== Pyrroline-5-carboxylate reductase (PYCR3), Equus caballus [F6UGK7] ==

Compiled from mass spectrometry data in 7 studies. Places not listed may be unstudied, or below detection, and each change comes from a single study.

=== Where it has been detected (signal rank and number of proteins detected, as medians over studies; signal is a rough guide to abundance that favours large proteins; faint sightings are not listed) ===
articular cartilage [#520 of 3000 (1 study)]
dental pulp [#500 of 880 (1 study)]
endometrium [#900 of 2000 (1 study)]
superficial digital flexor tendon [#1500 of 4600 (1 study)]
deep digital flexor tendon [#1500 of 3900 (1 study)]
common digital extensor tendon [#1600 of 3800 (1 study)]
right atrium [#2200 of 4800 (1 study)]
left atrium [#1900 of 3500 (2 studies, 1600 to 2300)]
myofibroblasts [#1900 of 3200 (1 study)]
right ventricle [#2500 of 4600 (1 study)]
left ventricle [#2700 of 4500 (1 study)]